LOC100284847 Photosystem I reaction center subunit V, chloroplastic, Zea mays

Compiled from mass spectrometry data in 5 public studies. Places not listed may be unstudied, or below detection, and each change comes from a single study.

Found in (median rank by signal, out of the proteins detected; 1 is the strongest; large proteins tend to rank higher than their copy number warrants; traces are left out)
- leaf — rank 180 of 1500 (3 studies, 78 to 670)
- leaf (Zea mays with Bipolaris maydis) — rank 270 of 680 (1 study)

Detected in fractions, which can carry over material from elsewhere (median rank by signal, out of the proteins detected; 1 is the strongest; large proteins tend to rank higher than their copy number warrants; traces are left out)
- leaf, depleted of abundant proteins — rank 310 of 2100 (1 study)

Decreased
- PEG osmotic stress vs control in tolerant line, in leaves of popcorn maize seedlings of the osmotic-tolerant inbred line 1824-2: quantified only in Tolerant control (n=3)